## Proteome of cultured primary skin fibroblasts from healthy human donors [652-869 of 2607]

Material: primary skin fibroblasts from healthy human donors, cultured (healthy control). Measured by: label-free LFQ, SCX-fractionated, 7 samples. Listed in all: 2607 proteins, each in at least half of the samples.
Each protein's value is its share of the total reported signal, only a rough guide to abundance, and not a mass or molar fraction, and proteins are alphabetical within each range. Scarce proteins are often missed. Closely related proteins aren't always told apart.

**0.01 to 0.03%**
ABCC4; ABCD3; ABCF1; ACO1; ACO2; ACOT9; ACTR3; ADD1; ADGRE5; ADK; ALCAM; ANP32B; AP1G1; AP1M1; AP3M1; ARFGAP1.
ARHGAP35; ARHGEF18; ARHGEF2; ARL1; ARL3; ARPC1A; ATG3; ATP2A1; BAG6; BLVRA; BZW2; CACYBP; CAD; CAP2; CARM1; CCDC9B.
CD151; CDC37; CDH2; CERCAM; CMPK1; CNN3; CNP; COLEC12; COPS6; CORO1C; CPNE1; CPSF6; CRYZ; CSDE1; CUTA; CYB5R1.
DDX17; DDX5; DHX15; DLAT; DNAJB11; DNM1L; DNM2; DNPH1; DPP3; ECH1; EEA1; EGFR; EHD4; EIF2A; EIF2B4; EIF3G.
ENAH; ENG; EPB41L3; ERAP1; ERGIC1; ERO1A; ERP44; ESD; ETF1; EZR; FAP; FLII; FNDC3B; FXR1; GAA; GATD3.
GBF1; GCLM; GFUS; GLG1; GNS; GOLIM4; GRIPAP1; GSDMD; HACD3; HDGF; HDGFL2; HEBP1; HEXA; HGS; HNRNPUL1; HSD17B12.
HSDL2; HUWE1; IFI16; ILF3; IMPA1; ISG15; ITGA1; ITGA2; JPT1; KANK2; LMO7; LNPK; M6PR; MAP2K1; MAPK3; MARS1.
MESD; MOGS; NAA10; NAE1; NASP; NCEH1; NCLN; NCSTN; NDUFS1; NEK9; NIBAN1; NNT; NPC1; NSF; NUDC; NUDCD1.
NUP107; OGDH; OLA1; OTUB1; PABPC4; PAFAH1B1; PAPSS2; PDCD6; PDIA5; PDXK; PFKM; PGM1; PGM2; PLCD1; PLD3; PLOD3.
POLR2B; PPP1R7; PPP2R2A; PRCP; PRKAR2A; PSMA7; PSMC2; PSMC3; PSMD14; PSMD3; PSMD8; PTPN12; RAB3D; RAB5A; RAD23A; RAP1GDS1.
RECQL; RELA; RPS27; RSU1; RTCB; RTN3; SACM1L; SARS1; SCAMP2; SCCPDH; SCFD1; SDCBP; SDHA; SEC24A; SEC24C; SEC24D.
SEC63; SH3GL1; SH3GLB1; SKIC8; SLC12A4; SLC16A1; SLC25A1; SLC25A11; SLK; SMS; SOD1; SOD2; SPAG9; SRSF1; STAT3; STMN1.
TAX1BP3; TBL2; TFRC; TJP1; TMEM119; TNPO1; TNS1; TOM1; TOM1L2; TPM3; TPP2; TRIM25; TXNL1; U2AF2; UBA2; UBA6.
UBE2M; UQCRC1; UTRN; VASN; VASP; VPS4B; WASF2; XPO1; ZC3H15; ZC3HAV1.